== Smg5 Nonsense-mediated mRNA decay factor SMG5 in Mus musculus [Q6ZPY2] ==

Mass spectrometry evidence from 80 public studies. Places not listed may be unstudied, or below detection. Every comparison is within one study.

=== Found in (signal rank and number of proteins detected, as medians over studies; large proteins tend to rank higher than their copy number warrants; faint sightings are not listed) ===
• cortical GFP-negative cells [rank 160 of 4700 (1 study)]
• Hepa 1-6 cells [rank 510 of 7800 (1 study)]
• primary neurons [rank 720 of 9200 (1 study)]
• bone marrow inflammatory monocytes [rank 2300 of 6700 (1 study)]
• retina [rank 2400 of 6500 (2 studies, 1100 to 3700)]
• neural retina [rank 2300 of 5300 (1 study)]
• E0771 cells [rank 2400 of 6000 (1 study)]
• dorsal root ganglion [rank 3300 of 8800 (2 studies, 2000 to 4700)]
• embryo head [rank 3100 of 7400 (1 study)]
• ML-1 cells [rank 3100 of 7000 (1 study)]
• Th2 cells [rank 3400 of 7200 (1 study)]
• IMG microglial cells [rank 3700 of 8300 (1 study)]
• peritoneal macrophages [rank 3500 of 6800 (1 study)]
• striatum [rank 4100 of 8800 (1 study)]
• embryonic stem cells [rank 3400 of 6200 (10 studies, middle half 3100 to 4100)]
• B cells [rank 3800 of 7000 (2 studies, 3500 to 4000)]
• hippocampus [rank 4200 of 8400 (1 study)]
• naive CD4+ T cells [rank 3100 of 4500 (1 study)]
• B16-F10 cells [rank 4000 of 7400 (1 study)]
• embryonic fibroblasts [rank 4200 of 7300 (8 studies, middle half 3700 to 5200)]
• spermatocytes [rank 4100 of 7000 (1 study)]
• MIN6 cells [rank 4500 of 8300 (1 study)]
• cerebellum [rank 3800 of 6000 (1 study)]
• pluripotent stem cells [rank 4200 of 7000 (1 study)]
• round spermatids [rank 4300 of 7000 (1 study)]
• MH22a cells [rank 4100 of 6300 (1 study)]
• podocytes [rank 4500 of 7400 (1 study)]
• brain [rank 4800 of 8300 (5 studies, 3900 to 5900)]
• prefrontal cortex [rank 4300 of 6400 (1 study)]
• spermatogonia [rank 4600 of 7300 (1 study)]
• cortical neurons [rank 4700 of 7700 (2 studies, 4400 to 5100)]
• activated B cells [rank 4800 of 7800 (2 studies, 4400 to 5200)]
• thymus [rank 4800 of 7900 (2 studies, 4100 to 5600)]
• CD4+ T cells [rank 4800 of 7500 (2 studies, 4400 to 5100)]
• kidney [rank 5000 of 8200 (2 studies, 3800 to 6200)]
• somites [rank 4800 of 7500 (1 study)]
• spinal cord macrophages [rank 5100 of 8400 (1 study)]
• MutuDC cells [rank 4500 of 6400 (1 study)]
• liver [rank 5000 of 8100 (2 studies, 3600 to 6400)]
• bone marrow-derived macrophages [rank 4900 of 7800 (3 studies, 4000 to 5500)]
• CD8+ T cells [rank 4900 of 7700 (4 studies, 3900 to 5300)]
• colon epithelial cells [rank 5000 of 7700 (1 study)]
• glomeruli [rank 5700 of 9700 (1 study)]
• muscle stem cells [rank 4800 of 6900 (1 study)]
• cerebral cortex [rank 5400 of 8600 (1 study)]
• anterior presomitic mesoderm [rank 5100 of 7500 (1 study)]
• colon [rank 5600 of 8700 (2 studies, 4600 to 6500)]
• T cells [rank 5200 of 7400 (1 study)]
• thalamus [rank 6100 of 8800 (1 study)]

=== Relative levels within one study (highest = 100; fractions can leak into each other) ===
• brain 100, kidney 64, liver 57

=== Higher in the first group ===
• LPS (6 h) vs untreated, in immortalized mouse macrophages (wild type): 3.8× (n=3)
• LPS (24 h) vs untreated, in immortalized mouse macrophages (wild type): 3.1× (n=3)
• Psmb7 knockout vs ROSA control knockout, both stimulated with LPS, in RAW264.7-Dox-Cas9 mouse macrophage cells with Cas9 induced by doxycycline: 1.5× (n=3)
• Ube2h conditional knockout vs wild type, in sorted blood reticulocytes of mice: 1.4× (n=3)

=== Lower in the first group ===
• CYLD-deficient vs wild-type, day 4 of reprogramming, in mouse embryonic fibroblasts and early iPSC colonies during reprogramming with Yamanaka factors: 2.2× (n=3)
• epiblast-like cells (48 h differentiation) vs naive embryonic stem cells, both wild type, in epiblast-like cells differentiated for 48 h from mouse J1 embryonic stem cells vs naive mouse J1 embryonic stem cells cultured in 2i/LIF: 2.1× (n=3)
• 6-AN/Cys@ZIF-8 (24 h) vs untreated, in mouse Hepa1-6 hepatoma cells: 1.6× (n=4)

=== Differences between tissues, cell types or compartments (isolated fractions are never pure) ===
• kidney vs brain, in Mus musculus: 1.6× lower (n=2)
• liver vs brain, in Mus musculus: 1.8× lower (n=2)

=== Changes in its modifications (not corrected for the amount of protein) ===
• S2 phosphorylation (Q6ZPY2): Ybx1 shRNA knockdown vs non-targeting shRNA, in mouse Ba/F3 pro-B cells expressing JAK2 V617F: quantified only in Ybx1 knockdown (n=4)
• S537 phosphorylation (Q6ZPY2): 32 °C vs 37 °C, both in 350 mOsm/l medium, in quiescent primary lung fibroblasts from mice, grown to confluence in culture: 1.7× higher (n=2)